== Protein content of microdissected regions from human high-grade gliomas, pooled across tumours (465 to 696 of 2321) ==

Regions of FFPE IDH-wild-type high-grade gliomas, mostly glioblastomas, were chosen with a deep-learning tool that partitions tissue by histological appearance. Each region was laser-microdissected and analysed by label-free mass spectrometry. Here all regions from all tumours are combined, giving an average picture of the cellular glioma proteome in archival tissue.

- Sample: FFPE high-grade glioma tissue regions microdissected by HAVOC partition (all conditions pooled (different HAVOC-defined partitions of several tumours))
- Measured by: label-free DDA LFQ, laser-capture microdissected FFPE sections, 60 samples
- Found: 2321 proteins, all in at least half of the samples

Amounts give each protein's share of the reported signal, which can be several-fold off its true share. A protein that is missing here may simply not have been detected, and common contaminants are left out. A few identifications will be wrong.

- Ras-related protein Rab-5C (RAB5C): 0.029%
- Ezrin (EZR): 0.029%
- Delta(3,5)-Delta(2,4)-dienoyl-CoA isomerase, mitochondrial (ECH1): 0.029%
- 26S proteasome non-ATPase regulatory subunit 11 (PSMD11): 0.029%
- Small ribosomal subunit protein eS26 (RPS26/RPS26P11): 0.029%
- Synemin (SYNM): 0.029%
- Small ribosomal subunit protein uS5 (RPS2): 0.028%
- Small ribosomal subunit protein eS19 (RPS19): 0.028%
- Peroxisomal multifunctional enzyme type 2 (HSD17B4): 0.028%
- Aspartate--tRNA ligase, cytoplasmic (DARS1): 0.028%
- RNA-binding protein RO60 (RO60): 0.028%
- Ras-related protein Rab-11B (RAB11B/RAB11A): 0.028%
- Dihydropteridine reductase (QDPR): 0.028%
- Protein CutA (CUTA): 0.028%
- Adenosine 5'-monophosphoramidase HINT1 (HINT1): 0.028%
- Actin-related protein 2/3 complex subunit 3 (ARPC3): 0.028%
- Vesicle-fusing ATPase (NSF): 0.028%
- Splicing factor U2AF 35 kDa subunit (U2AF1/U2AF1L4): 0.028%, found in 59 of 60
- Rootletin (CROCC): 0.028%, found in 58 of 60
- Cathepsin B (CTSB): 0.028%
- Adapter molecule crk (CRK): 0.028%
- Trifunctional enzyme subunit beta, mitochondrial (HADHB): 0.028%
- DNA repair nuclease/redox regulator APEX1 (APEX1): 0.028%
- Profilin (PFN2): 0.028%
- Neutral alpha-glucosidase AB (GANAB): 0.028%
- Large ribosomal subunit protein uL23 (RPL23A): 0.028%
- Trifunctional enzyme subunit alpha, mitochondrial (HADHA): 0.028%
- PRA1 family protein 2 (PRAF2): 0.028%
- Hepatic and glial cell adhesion molecule (HEPACAM): 0.028%, found in 58 of 60
- Small nuclear ribonucleoprotein E (SNRPE): 0.028%
- CCR4-NOT transcription complex subunit 1 (CNOT1): 0.028%
- NADH dehydrogenase [ubiquinone] 1 beta subcomplex subunit 10 (NDUFB10): 0.028%
- Lamina-associated polypeptide 2, isoforms beta/gamma (TMPO): 0.027%
- Ras-related protein Rab-14 (RAB14): 0.027%
- Large ribosomal subunit protein eL20 (RPL18A): 0.027%
- Adenosylhomocysteinase (AHCY): 0.027%
- Peptidyl-prolyl cis-trans isomerase FKBP4 (FKBP4): 0.027%
- Large ribosomal subunit protein uL4 (RPL4): 0.027%
- Beta-enolase (ENO3): 0.027%, found in 42 of 60
- Elongation factor 1-alpha 2 (EEF1A2): 0.027%, found in 55 of 60
- Elongation factor 1-beta (EEF1B2): 0.027%
- Large ribosomal subunit protein eL30 (RPL30): 0.027%
- Calponin-3 (CNN3): 0.027%
- 26S proteasome non-ATPase regulatory subunit 2 (PSMD2): 0.027%
- Clathrin light chain A (CLTA): 0.027%
- C-1-tetrahydrofolate synthase, cytoplasmic (MTHFD1): 0.027%
- Alpha-actinin-4 (ACTN4): 0.027%
- Cytochrome c oxidase subunit 6C (COX6C): 0.027%
- Nascent polypeptide-associated complex subunit alpha (NACA): 0.027%
- Protein phosphatase 1 regulatory subunit 7 (PPP1R7): 0.027%, found in 59 of 60
- Myotubularin (MTM1): 0.026%, found in 49 of 60
- 3-hydroxyacyl-CoA dehydrogenase type-2 (HSD17B10): 0.026%
- Nucleosome assembly protein 1-like 1 (NAP1L1): 0.026%, found in 59 of 60
- Large ribosomal subunit protein uL2 (RPL8): 0.026%, found in 59 of 60
- Apoptosis-inducing factor 1, mitochondrial (AIFM1): 0.026%
- Chromobox protein homolog 3 (CBX3): 0.026%
- Cystatin-B (CSTB): 0.026%
- Apolipoprotein E (APOE): 0.026%
- Neurocan core protein (NCAN): 0.026%
- Angiotensinogen (AGT): 0.026%, found in 53 of 60
- Thiol S-methyltransferase TMT1A (TMT1A): 0.026%
- Bifunctional purine biosynthesis protein ATIC (ATIC): 0.026%
- DNA-dependent protein kinase catalytic subunit (PRKDC): 0.025%
- Neurofilament medium polypeptide (NEFM): 0.025%, found in 59 of 60
- BTB/POZ domain-containing protein KCTD12 (KCTD12): 0.025%
- Small ribosomal subunit protein eS21 (RPS21): 0.025%
- Mitochondrial import inner membrane translocase subunit Tim8 A (TIMM8A): 0.025%, found in 51 of 60
- Aflatoxin B1 aldehyde reductase member 2 (AKR7A2): 0.025%
- Histidine--tRNA ligase, cytoplasmic (HARS1): 0.025%
- Amino acid transporter heavy chain SLC3A2 (SLC3A2): 0.025%
- Calumenin (CALU): 0.025%, found in 58 of 60
- 26S proteasome regulatory subunit 6B (PSMC4): 0.025%
- Protein-L-isoaspartate(D-aspartate) O-methyltransferase (PCMT1): 0.025%
- Small ubiquitin-related modifier 2 (SUMO2/SUMO4/SUMO3): 0.025%, found in 51 of 60
- Guanine nucleotide-binding protein G(I)/G(S)/G(O) subunit gamma-2 (GNG2): 0.025%
- Methionine adenosyltransferase 2 subunit beta (MAT2B): 0.025%
- Purine nucleoside phosphorylase (PNP): 0.025%
- ATP synthase F(1) complex subunit delta, mitochondrial (ATP5F1D): 0.025%
- Microtubule-associated protein 1 light chain 3 alpha (MAP1LC3A/MAP1LC3B/MAP1LC3B2): 0.025%, found in 58 of 60
- Vinculin (VCL): 0.025%
- Protein disulfide-isomerase A4 (PDIA4): 0.025%
- Guanine nucleotide-binding protein G(I)/G(S)/G(O) subunit gamma-12 (GNG12): 0.025%
- Serine--tRNA ligase, cytoplasmic (SARS1): 0.025%
- Small ribosomal subunit protein eS24 (RPS24): 0.025%
- High mobility group protein B2 (HMGB2): 0.025%
- Small ribosomal subunit protein uS17 (RPS11): 0.025%
- Ras-related protein Ral-A (RALA): 0.025%
- Synaptic vesicle membrane protein VAT-1 homolog (VAT1): 0.024%
- Sarcoplasmic/endoplasmic reticulum calcium ATPase 2 (ATP2A2): 0.024%
- Non-selective voltage-gated ion channel VDAC2 (VDAC2): 0.024%
- Signal recognition particle 9 kDa protein (SRP9): 0.024%
- Far upstream element-binding protein 1 (FUBP1): 0.024%
- Carbonic anhydrase 1 (CA1): 0.024%
- RuvB-like 2 (RUVBL2): 0.024%
- Leucine-rich repeat-containing protein 47 (LRRC47): 0.024%
- Adenylate kinase 2, mitochondrial (AK2): 0.024%
- Large ribosomal subunit protein eL38 (RPL38): 0.024%, found in 58 of 60
- Large ribosomal subunit protein uL3 (RPL3): 0.024%
- ATP-dependent RNA helicase DDX1 (DDX1): 0.024%
- Lysosome-associated membrane glycoprotein 2 (LAMP2): 0.024%, found in 58 of 60
- Cystatin-C (CST3): 0.024%, found in 50 of 60
- SUMO-activating enzyme subunit 1 (SAE1): 0.024%, found in 59 of 60
- Lamin-B2 (LMNB2): 0.024%
- Glutaredoxin-3 (GLRX3): 0.024%, found in 57 of 60
- Unhealthy ribosome biogenesis protein 2 homolog (URB2): 0.024%, found in 48 of 60
- 3-ketoacyl-CoA thiolase, peroxisomal (ACAA1): 0.024%
- Catenin beta-1 (CTNNB1): 0.024%
- Hsc70-interacting protein (ST13/ST13P4/ST13P5): 0.023%
- Aldo-keto reductase family 1 member A1 (AKR1A1): 0.023%
- Actin-related protein 2 (ACTR2): 0.023%
- LanC-like protein 2 (LANCL2): 0.023%
- Copine-1 (CPNE1): 0.023%
- Neuronal membrane glycoprotein M6-a (GPM6A): 0.023%, found in 56 of 60
- Chloride intracellular channel protein 1 (CLIC1): 0.023%, found in 59 of 60
- Programmed cell death protein 5 (PDCD5): 0.023%
- Paraspeckle component 1 (PSPC1): 0.023%
- ATP-dependent RNA helicase DHX15 (DHX15): 0.023%
- RNA-binding protein Nova-1 (NOVA1): 0.023%, found in 50 of 60
- Pyruvate dehydrogenase E1 component subunit beta, mitochondrial (PDHB): 0.023%
- Dihydrolipoyllysine-residue succinyltransferase component of 2-oxoglutarate dehydrogenase complex, mitochondrial (DLST): 0.023%
- Histone H2B type 1-A (H2BC1): 0.023%
- Alanine--tRNA ligase, cytoplasmic (AARS1): 0.023%
- Protein S100-A11 (S100A11): 0.023%, found in 58 of 60
- AP-2 complex subunit sigma (AP2S1): 0.023%, found in 53 of 60
- Eukaryotic translation elongation factor 1 epsilon-1 (EEF1E1): 0.023%
- Thioredoxin domain-containing protein 17 (TXNDC17): 0.023%
- ATP-dependent RNA helicase DDX3X (DDX3X): 0.023%
- Ankyrin-2 (ANK2): 0.023%
- Large ribosomal subunit protein eL15 (RPL15): 0.023%
- Prostaglandin E synthase 3 (PTGES3): 0.023%
- Four and a half LIM domains protein 1 (FHL1): 0.023%, found in 58 of 60
- Methanethiol oxidase (SELENBP1): 0.023%
- MARCKS-related protein (MARCKSL1): 0.022%
- KH domain-containing RNA-binding protein QKI (QKI): 0.022%
- Large ribosomal subunit protein uL1 (RPL10A): 0.022%
- Leucine--tRNA ligase, cytoplasmic (LARS1): 0.022%
- Tubulin-folding cofactor B (TBCB): 0.022%
- AP-2 complex subunit alpha-2 (AP2A2): 0.022%
- Phenylalanine--tRNA ligase alpha subunit (FARSA): 0.022%
- Quinone oxidoreductase (CRYZ): 0.022%, found in 59 of 60
- ELAV-like protein 1 (ELAVL1): 0.022%
- E3 ubiquitin-protein ligase HUWE1 (HUWE1): 0.022%
- Small ribosomal subunit protein uS13 (RPS18): 0.022%
- U6 snRNA-associated Sm-like protein LSm3 (LSM3): 0.022%
- Ubiquitin-like FUBI-ribosomal protein eS30 fusion protein (FAU): 0.022%
- Mitochondrial carrier homolog 2 (MTCH2): 0.022%
- Transcriptional activator protein Pur-alpha (PURA): 0.022%
- Ras-related protein Rab-2A (RAB2A/RAB2B): 0.022%
- Palmitoyl-protein thioesterase 1 (PPT1): 0.022%
- Ras-related protein Rab-23 (RAB23): 0.022%
- 28 kDa heat- and acid-stable phosphoprotein (PDAP1): 0.022%, found in 56 of 60
- Cullin-associated NEDD8-dissociated protein 1 (CAND1): 0.022%
- Macrophage-capping protein (CAPG): 0.022%, found in 58 of 60
- Transforming protein RhoA (RHOA): 0.022%
- ATP synthase peripheral stalk subunit b, mitochondrial (ATP5PB): 0.022%
- Asparagine--tRNA ligase, cytoplasmic (NARS1): 0.022%
- Large ribosomal subunit protein eL36 (RPL36): 0.022%
- Alpha-adducin (ADD1): 0.022%
- Isocitrate dehydrogenase [NAD] subunit alpha, mitochondrial (IDH3A): 0.022%
- ADP/ATP translocase 2 (SLC25A5): 0.021%
- Complement C4-B (C4B/C4A): 0.021%
- Guanine nucleotide-binding protein subunit alpha-13 (GNA13): 0.021%
- Lysine--tRNA ligase (KARS1): 0.021%
- Proteasome subunit beta type-3 (PSMB3): 0.021%
- Proteasome subunit alpha type-5 (PSMA5): 0.021%
- Tubulin-specific chaperone C (TBCC): 0.021%, found in 58 of 60
- Cytoplasmic FMR1-interacting protein 1 (CYFIP1): 0.021%
- Proteasome subunit beta type-1 (PSMB1): 0.021%
- Large ribosomal subunit protein uL18 (RPL5): 0.021%
- SERPINE1 mRNA-binding protein 1 (SERBP1): 0.021%
- Drebrin (DBN1): 0.021%
- Ubiquitin-fold modifier 1 (UFM1): 0.021%, found in 59 of 60
- Alpha-1-antitrypsin (SERPINA1): 0.021%
- Synapsin-1 (SYN1): 0.021%, found in 52 of 60
- Hydroxyacyl-coenzyme A dehydrogenase, mitochondrial (HADH): 0.021%
- 1-phosphatidylinositol 4,5-bisphosphate phosphodiesterase delta-1 (PLCD1): 0.021%
- Probable ATP-dependent RNA helicase DDX5 (DDX5): 0.021%
- Toll-interacting protein (TOLLIP): 0.021%
- Neuroblast differentiation-associated protein AHNAK (AHNAK): 0.021%
- Proteasome subunit alpha type-2 (PSMA2): 0.021%
- NADH dehydrogenase [ubiquinone] 1 alpha subcomplex subunit 13 (NDUFA13): 0.021%, found in 58 of 60
- Cytochrome b-c1 complex subunit 1, mitochondrial (UQCRC1): 0.021%
- Phosphomevalonate kinase (PMVK): 0.02%
- Agrin (AGRN): 0.02%
- Cytoskeleton-associated protein 4 (CKAP4): 0.02%
- Perilipin-3 (PLIN3): 0.02%
- CYFIP-related Rac1 interactor B (CYRIB): 0.02%, found in 59 of 60
- Caldesmon (CALD1): 0.02%
- Glycine amidinotransferase, mitochondrial (GATM): 0.02%, found in 59 of 60
- 26S proteasome regulatory subunit 6A (PSMC3): 0.02%
- V-type proton ATPase subunit B, brain isoform (ATP6V1B2): 0.02%
- Cytochrome b-c1 complex subunit 7 (UQCRB): 0.02%
- Histone H2A type 1-C (H2AC6/H2AC25/H2AC4): 0.02%
- Dihydropyrimidinase-related protein 5 (DPYSL5): 0.02%
- Proteasome subunit alpha type-1 (PSMA1): 0.02%
- Inorganic pyrophosphatase (PPA1): 0.02%
- Ubiquitin-conjugating enzyme E2 variant 1 (UBE2V1): 0.02%, found in 53 of 60
- Catechol O-methyltransferase (COMT): 0.02%, found in 59 of 60
- Lethal(2) giant larvae protein homolog 1 (LLGL1): 0.02%
- Cyclin-dependent kinase 6 (CDK6): 0.02%, found in 59 of 60
- Large ribosomal subunit protein eL27 (RPL27): 0.02%
- Laminin subunit beta-2 (LAMB2): 0.02%
- Unconventional myosin-Va (MYO5A): 0.02%
- Cytochrome c oxidase subunit NDUFA4 (NDUFA4): 0.02%, found in 58 of 60
- Copine-3 (CPNE3): 0.02%
- S-phase kinase-associated protein 1 (SKP1): 0.02%
- Small nuclear ribonucleoprotein Sm D2 (SNRPD2): 0.02%
- Membrane-associated progesterone receptor component 2 (PGRMC2): 0.02%
- Large ribosomal subunit protein eL14 (RPL14): 0.02%, found in 58 of 60
- Y-box-binding protein 1 (YBX1): 0.02%
- 26S proteasome non-ATPase regulatory subunit 12 (PSMD12): 0.019%
- NAD(P)H-hydrate epimerase (NAXE): 0.019%, found in 58 of 60
- Coatomer subunit gamma-1 (COPG1): 0.019%, found in 59 of 60
- Contactin-1 (CNTN1): 0.019%
- SH3 domain-binding glutamic acid-rich-like protein 3 (SH3BGRL3): 0.019%
- Coronin-1C (CORO1C): 0.019%
- Epoxide hydrolase 1 (EPHX1): 0.019%
- Coronin-1A (CORO1A): 0.019%
- Reticulocalbin-1 (RCN1): 0.019%
- Collagen alpha-2(IV) chain (COL4A2): 0.019%
- Actin-related protein 3 (ACTR3): 0.019%
- Sideroflexin-1 (SFXN1): 0.019%
- Dynactin subunit 1 (DCTN1): 0.019%
- Polyadenylate-binding protein 2 (PABPN1): 0.019%, found in 59 of 60
- Transportin-1 (TNPO1): 0.019%
- Proliferation-associated protein 2G4 (PA2G4): 0.019%
- Protein-arginine deiminase type-2 (PADI2): 0.019%, found in 57 of 60
- Solute carrier family 2, facilitated glucose transporter member 1 (SLC2A1): 0.019%, found in 59 of 60
- Mitofusin-1 (MFN1): 0.019%, found in 31 of 60
- Syntaxin-1B (STX1B): 0.019%, found in 53 of 60
- UMP-CMP kinase (CMPK1): 0.019%
- NADH-ubiquinone oxidoreductase 75 kDa subunit, mitochondrial (NDUFS1): 0.019%